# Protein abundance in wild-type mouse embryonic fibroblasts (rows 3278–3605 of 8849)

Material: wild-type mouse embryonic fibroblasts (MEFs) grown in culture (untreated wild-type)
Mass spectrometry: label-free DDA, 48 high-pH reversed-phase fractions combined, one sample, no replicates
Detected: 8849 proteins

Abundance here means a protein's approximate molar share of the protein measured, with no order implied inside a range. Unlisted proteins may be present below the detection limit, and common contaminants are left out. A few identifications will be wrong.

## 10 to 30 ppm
Symbol,Name
Aamdc,Mth938 domain-containing protein
Aasdhppt,L-aminoadipate-semialdehyde dehydrogenase-phosphopantetheinyl transferase
Abhd6,Monoacylglycerol lipase ABHD6
Add3,Gamma-adducin
Afdn,Afadin
Agfg1,Arf-GAP domain and FG repeat-containing protein 1
Agpat1,1-acyl-sn-glycerol-3-phosphate acyltransferase alpha
Agtrap,Type-1 angiotensin II receptor-associated protein
Akap8,A-kinase anchor protein 8
Akr1e2,"1,5-anhydro-D-fructose reductase"
Aldh16a1,Aldehyde dehydrogenase family 16 member A1
Aldh1a3,Retinaldehyde dehydrogenase 3
Aldoc,Fructose-bisphosphate aldolase C
Alg10b,"Dol-P-Glc:Glc(2)Man(9)GlcNAc(2)-PP-Dol alpha-1,2-glucosyltransferase"
Anapc1,Anaphase-promoting complex subunit 1
Ankh,Mineralization regulator ANKH
Ankrd28,Serine/threonine-protein phosphatase 6 regulatory ankyrin repeat subunit A
Antxr2,Anthrax toxin receptor 2
Apip,Methylthioribulose-1-phosphate dehydratase
Aqr,RNA helicase aquarius
Arhgef40,Rho guanine nucleotide exchange factor 40
Arih2,E3 ubiquitin-protein ligase ARIH2
Armcx3,Armadillo repeat-containing X-linked protein 3
Arrb1,Beta-arrestin-1
Arsk,Arylsulfatase K
Ascc2,Activating signal cointegrator 1 complex subunit 2
Ascc3,Activating signal cointegrator 1 complex subunit 3
Atg4b,Cysteine protease ATG4B
Atp6v0a2,V-type proton ATPase 116 kDa subunit a 2
B4gat1,"Beta-1,4-glucuronyltransferase 1"
Babam1,BRISC and BRCA1-A complex member 1
Babam2,BRISC and BRCA1-A complex member 2
Baiap2,BAR/IMD domain-containing adapter protein 2
Bckdha,"2-oxoisovalerate dehydrogenase subunit alpha, mitochondrial"
Bcl2l13,Bcl-2-like protein 13
Bloc1s1,Biogenesis of lysosome-related organelles complex 1 subunit 1
Bloc1s2,Biogenesis of lysosome-related organelles complex 1 subunit 2
Bod1,Biorientation of chromosomes in cell division protein 1
Brd2,Bromodomain-containing protein 2
Brd4,Bromodomain-containing protein 4
C4b,Complement C4-B
Cadm1,Cell adhesion molecule 1
Cap2,Adenylyl cyclase-associated protein 2
Ccdc127,Coiled-coil domain-containing protein 127
Ccdc43,Coiled-coil domain-containing protein 43
Ccdc85b,Coiled-coil domain-containing protein 85B
Ccdc86,Coiled-coil domain-containing protein 86
Ccdc90b,"Coiled-coil domain-containing protein 90B, mitochondrial"
Ccm2,Cerebral cavernous malformations protein 2 homolog
Ccny,Cyclin-Y
Ccs,Copper chaperone for superoxide dismutase
Ccz1,Vacuolar fusion protein CCZ1 homolog
Cdc40,Pre-mRNA-processing factor 17
Cdh2,Cadherin-2
Cdk7,Cyclin-dependent kinase 7
Cdkn2a,Cyclin-dependent kinase inhibitor 2A
Cep170,Centrosomal protein of 170 kDa
Chchd1,Small ribosomal subunit protein mS37
Chmp6,Charged multivesicular body protein 6
Chuk,Inhibitor of nuclear factor kappa-B kinase subunit alpha
Ciao1,Probable cytosolic iron-sulfur protein assembly protein CIAO1
Ciao2b,Cytosolic iron-sulfur assembly component 2B
Ckap2,Cytoskeleton-associated protein 2
Clcn5,H(+)/Cl(-) exchange transporter 5
Clcn7,H(+)/Cl(-) exchange transporter 7
Clybl,"Citramalyl-CoA lyase, mitochondrial"
Cog1,Conserved oligomeric Golgi complex subunit 1
Cog2,Conserved oligomeric Golgi complex subunit 2
Cog3,Conserved oligomeric Golgi complex subunit 3
Cog4,Conserved oligomeric Golgi complex subunit 4
Cog7,Conserved oligomeric Golgi complex subunit 7
Commd5,COMM domain-containing protein 5
Commd8,COMM domain-containing protein 8
Comtd1,Catechol O-methyltransferase domain-containing protein 1
Copg2,Coatomer subunit gamma-2
Coq9,"Ubiquinone biosynthesis protein COQ9, mitochondrial"
Cox15,Heme A synthase COX15
Crabp1,Cellular retinoic acid-binding protein 1
Cript,Cysteine-rich PDZ-binding protein
Ctcf,Transcriptional repressor CTCF
Ctdnep1,CTD nuclear envelope phosphatase 1
Cul4a,Cullin-4A
Cuta,Protein CutA
Daam1,Disheveled-associated activator of morphogenesis 1
Dcaf8,DDB1- and CUL4-associated factor 8
Dctd,Deoxycytidylate deaminase
Ddx49,Probable ATP-dependent RNA helicase DDX49
Ddx56,Probable ATP-dependent RNA helicase DDX56
Dguok,"Deoxyguanosine kinase, mitochondrial"
Efl1,Elongation factor-like GTPase 1
Egfr,Epidermal growth factor receptor
Ehbp1l1,EH domain-binding protein 1-like protein 1
Ei24,Etoposide-induced protein 2.4
Eif2b1,Translation initiation factor eIF2B subunit alpha
Eif4g3,Eukaryotic translation initiation factor 4 gamma 3
Elp2,Elongator complex protein 2
Eps8,Epidermal growth factor receptor kinase substrate 8
Evi5,Ecotropic viral integration site 5 protein
Exosc10,Exosome complex component 10
Exosc9,Exosome complex component RRP45
Ext2,Exostosin-2
Fahd1,"Oxaloacetate tautomerase FAHD1, mitochondrial"
Fahd2a,"Oxaloacetate tautomerase Fahd2a, mitochondrial"
Fam210a,Protein FAM210A
Fam3a,Protein FAM3A
Fbln1,Fibulin-1
Fdft1,Squalene synthase
Fdxr,"NADPH:adrenodoxin oxidoreductase, mitochondrial"
Fez2,Fasciculation and elongation protein zeta-2
Fip1l1,Pre-mRNA 3'-end-processing factor FIP1
Fndc3a,Fibronectin type-III domain-containing protein 3A
Foxk1,Forkhead box protein K1
Fxr2,RNA-binding protein FXR2
Gabpa,GA-binding protein alpha chain
Galnt10,Polypeptide N-acetylgalactosaminyltransferase 10
Gas6,Growth arrest-specific protein 6
Gca,Grancalcin
Gda,Guanine deaminase
Gemin5,Gem-associated protein 5
Get1,Guided entry of tail-anchored proteins factor 1
Gfpt2,Glutamine--fructose-6-phosphate aminotransferase [isomerizing] 2
Ggt7,Glutathione hydrolase 7
Gpc6,Glypican-6
Gpd1l,Glycerol-3-phosphate dehydrogenase 1-like protein
Gpx1,Glutathione peroxidase 1
H2-K1,"H-2 class I histocompatibility antigen, K-B alpha chain"
Hbs1l,HBS1-like protein
Hexim1,Protein HEXIM1
Hmg20a,High mobility group protein 20A
Hpd,4-hydroxyphenylpyruvate dioxygenase
Hs1bp3,HCLS1-binding protein 3
Ifi30,Gamma-interferon-inducible lysosomal thiol reductase
Ift27,Intraflagellar transport protein 27 homolog
Igsf8,Immunoglobulin superfamily member 8
Ikbkb,Inhibitor of nuclear factor kappa-B kinase subunit beta
Inip,SOSS complex subunit C
Inpp1,Inositol polyphosphate 1-phosphatase
Inppl1,"Phosphatidylinositol 3,4,5-trisphosphate 5-phosphatase 2"
Itch,E3 ubiquitin-protein ligase Itchy
Jun,Transcription factor Jun
Junb,Transcription factor JunB
Kctd11,BTB/POZ domain-containing protein KCTD11
Kctd5,BTB/POZ domain-containing protein KCTD5
Kdm1a,Lysine-specific histone demethylase 1A
Kiaa2013,Uncharacterized protein KIAA2013
Kpna1,Importin subunit alpha-5
Larp4b,La-related protein 4B
Lemd3,Inner nuclear membrane protein Man1
Letmd1,LETM1 domain-containing protein 1
Lgmn,Legumain
Lpar1,Lysophosphatidic acid receptor 1
Lrch3,DISP complex protein LRCH3
Lrrfip2,Leucine-rich repeat flightless-interacting protein 2
Ltbp3,Latent-transforming growth factor beta-binding protein 3
Ltv1,Protein LTV1 homolog
Man1b1,"Endoplasmic reticulum mannosyl-oligosaccharide 1,2-alpha-mannosidase"
Maob,Amine oxidase [flavin-containing] B
Map1a,Microtubule-associated protein 1A
Mapk9,Mitogen-activated protein kinase 9
Mapre3,Microtubule-associated protein RP/EB family member 3
Marcksl1,MARCKS-related protein
Mark2,Serine/threonine-protein kinase MARK2
Mfap1,Microfibrillar-associated protein 1
Mien1,Migration and invasion enhancer 1
Mindy1,Ubiquitin carboxyl-terminal hydrolase MINDY-1
Mlf2,Myeloid leukemia factor 2
Mmp3,Stromelysin-1
Mospd2,Motile sperm domain-containing protein 2
Mov10,Putative helicase MOV-10
Mrpl1,Large ribosomal subunit protein uL1m
Mrpl17,Large ribosomal subunit protein bL17m
Mrpl19,Large ribosomal subunit protein bL19m
Mrpl2,Large ribosomal subunit protein uL2m
Mrpl32,Large ribosomal subunit protein bL32m
Mrpl45,Large ribosomal subunit protein mL45
Mrpl47,Large ribosomal subunit protein uL29m
Mrps15,Small ribosomal subunit protein uS15m
Msh2,DNA mismatch repair protein Msh2
Msh6,DNA mismatch repair protein Msh6
Msra,Mitochondrial peptide methionine sulfoxide reductase
Myo9b,Unconventional myosin-IXb
Naa30,N-alpha-acetyltransferase 30
Naa35,"N-alpha-acetyltransferase 35, NatC auxiliary subunit"
Naaa,N-acylethanolamine-hydrolyzing acid amidase
Ncaph,Condensin complex subunit 2
Ncf2,Neutrophil cytosol factor 2
Nck1,SH2/SH3 adapter protein Nck1
Ndufaf2,NADH dehydrogenase [ubiquinone] 1 alpha subcomplex assembly factor 2
Ndufaf3,NADH dehydrogenase [ubiquinone] 1 alpha subcomplex assembly factor 3
Nfkb1,Nuclear factor NF-kappa-B p105 subunit
Nhlrc2,NHL repeat-containing protein 2
Nifk,MKI67 FHA domain-interacting nucleolar phosphoprotein
Nop14,Nucleolar protein 14
Nop9,Nucleolar protein 9
Notch2,Neurogenic locus notch homolog protein 2
Nup214,Nuclear pore complex protein Nup214
Nvl,Nuclear valosin-containing protein-like
Oga,Protein O-GlcNAcase
Ogfr,Opioid growth factor receptor
Opa3,Optic atrophy 3 protein homolog
Osgep,tRNA N6-adenosine threonylcarbamoyltransferase
Osmr,Oncostatin-M-specific receptor subunit beta
P2rx4,P2X purinoceptor 4
Paf1,RNA polymerase II-associated factor 1 homolog
Pak1,Serine/threonine-protein kinase PAK 1
Papss2,Bifunctional 3'-phosphoadenosine 5'-phosphosulfate synthase 2
Pbk,Lymphokine-activated killer T-cell-originated protein kinase
Pcbd1,Pterin-4-alpha-carbinolamine dehydratase
Pdlim4,PDZ and LIM domain protein 4
Pdpk1,3-phosphoinositide-dependent protein kinase 1
Peak1,Inactive tyrosine-protein kinase PEAK1
Pggt1b,Geranylgeranyl transferase type-1 subunit beta
Pgpep1,Pyroglutamyl-peptidase 1
Phlda3,Pleckstrin homology-like domain family A member 3
Pik3r4,Phosphoinositide 3-kinase regulatory subunit 4
Plxna1,Plexin-A1
Pnn,Pinin
Polr2a,DNA-directed RNA polymerase II subunit RPB1
Polr3k,DNA-directed RNA polymerase III subunit RPC10
Pop4,Ribonuclease P protein subunit p29
Ppil4,Peptidyl-prolyl cis-trans isomerase-like 4
Ppm1b,Protein phosphatase 1B
Ppp4r3a,Serine/threonine-protein phosphatase 4 regulatory subunit 3A
Prdm10,PR domain zinc finger protein 10
Prkcd,Protein kinase C delta type
Prorsd1,Prolyl-tRNA synthetase associated domain-containing protein 1
Prune1,Exopolyphosphatase PRUNE1
Psmg2,Proteasome assembly chaperone 2
Ptk2b,Protein-tyrosine kinase 2-beta
Q6PIU9,Uncharacterized protein FLJ45252 homolog
Q91WE4,UPF0729 protein C18orf32 homolog
Qtrt2,Queuine tRNA-ribosyltransferase accessory subunit 2
Rab31,Ras-related protein Rab-31
Rab3a,Ras-related protein Rab-3A
Rac2,Ras-related C3 botulinum toxin substrate 2
Rac3,Ras-related C3 botulinum toxin substrate 3
Rad51,DNA repair protein RAD51 homolog 1
Rap2b,Ras-related protein Rap-2b
Rars2,"Probable arginine--tRNA ligase, mitochondrial"
Rcor1,REST corepressor 1
Rexo4,RNA exonuclease 4
Rhot2,Mitochondrial Rho GTPase 2
Ric8a,Chaperone Ric-8A
Rin1,Ras and Rab interactor 1
Riox2,Ribosomal oxygenase 2
Ripk2,Receptor-interacting serine/threonine-protein kinase 2
Rnf114,E3 ubiquitin-protein ligase RNF114
Rnf121,E3 ubiquitin ligase Rnf121
Rnf20,E3 ubiquitin-protein ligase BRE1A
Rnf213,E3 ubiquitin-protein ligase RNF213
Rpa2,Replication protein A 32 kDa subunit
Rpa3,Replication protein A 14 kDa subunit
Rpf1,Ribosome production factor 1
Rpp25l,Ribonuclease P protein subunit p25-like protein
Rrp15,RRP15-like protein
Rrp9,U3 small nucleolar RNA-interacting protein 2
Samd4a,Protein Smaug homolog 1
Samd4b,Protein Smaug homolog 2
Sap30bp,SAP30-binding protein
Sart1,U4/U6.U5 tri-snRNP-associated protein 1
Sdc1,Syndecan-1
Sdhaf1,"Succinate dehydrogenase assembly factor 1, mitochondrial"
Selenos,Selenoprotein S
Serpinb8,Serpin B8
Sfn,14-3-3 protein sigma
Sgk1,Serine/threonine-protein kinase Sgk1
Sh3bgrl2,SH3 domain-binding glutamic acid-rich-like protein 2
Slc12a7,Solute carrier family 12 member 7
Slc25a44,Solute carrier family 25 member 44
Slc30a1,Proton-coupled zinc antiporter SLC30A1
Slc35e1,Solute carrier family 35 member E1
Slc5a3,Sodium/myo-inositol cotransporter
Slc7a6,Y+L amino acid transporter 2
Smarcc2,SWI/SNF complex subunit SMARCC2
Smarcd1,SWI/SNF-related matrix-associated actin-dependent regulator of chromatin subfamily D member 1
Smim11,Small integral membrane protein 11
Smpd4,Sphingomyelin phosphodiesterase 4
Smyd5,Protein-lysine N-trimethyltransferase SMYD5
Sorbs3,Vinexin
Sord,Sorbitol dehydrogenase
Ss18,Protein SSXT
Ssna1,Microtubule nucleation factor SSNA1
Stag2,Cohesin subunit SA-2
Stk38,Serine/threonine-protein kinase 38
Strbp,Spermatid perinuclear RNA-binding protein
Sulf1,Extracellular sulfatase Sulf-1
Szrd1,SUZ RNA-binding domain-containing
Timm22,Mitochondrial import inner membrane translocase subunit Tim22
Tjap1,Tight junction-associated protein 1
Tjp1,Tight junction protein 1
Tk1,"Thymidine kinase, cytosolic"
Tkfc,Triokinase/FMN cyclase
Tmem120a,Transmembrane protein 120A
Tmem165,Putative divalent cation/proton antiporter TMEM165
Tmem201,Transmembrane protein 201
Tor3a,Torsin-3A
Tprg1l,Tumor protein p63-regulated gene 1-like protein
Trappc12,Trafficking protein particle complex subunit 12
Trappc2,Trafficking protein particle complex subunit 2
Trmu,Mitochondrial tRNA-specific 2-thiouridylase 1
Tspan6,Tetraspanin-6
Ttpal,Alpha-tocopherol transfer protein-like
Tusc3,Dolichyl-diphosphooligosaccharide--protein glycosyltransferase subunit TUSC3
Txlng,Gamma-taxilin
Txnrd2,"Thioredoxin reductase 2, mitochondrial"
Ubald1,UBA-like domain-containing protein 1
Ube2f,NEDD8-conjugating enzyme UBE2F
Ube3c,Ubiquitin-protein ligase E3C
Ube4b,Ubiquitin conjugation factor E4 B
Ubp1,Upstream-binding protein 1
Ugt1a6,UDP-glucuronosyltransferase 1A6
Utp6,U3 small nucleolar RNA-associated protein 6 homolog
Vma22,Vacuolar ATPase assembly protein VMA22
Vnn1,Pantetheinase
Vnn3,Vascular non-inflammatory molecule 3
Vps39,Vam6/Vps39-like protein
Vps41,Vacuolar protein sorting-associated protein 41 homolog
Vps53,Vacuolar protein sorting-associated protein 53 homolog
Wdr11,WD repeat-containing protein 11
Wdr6,tRNA (34-2'-O)-methyltransferase regulator WDR6
Wdr74,WD repeat-containing protein 74
Xab2,Pre-mRNA-splicing factor SYF1
Yap1,Transcriptional coactivator YAP1
Yars2,"Tyrosine--tRNA ligase, mitochondrial"
Yes1,Tyrosine-protein kinase Yes
Yipf4,Protein YIPF4
Ypel5,Protein yippee-like 5
Yrdc,Threonylcarbamoyl-AMP synthase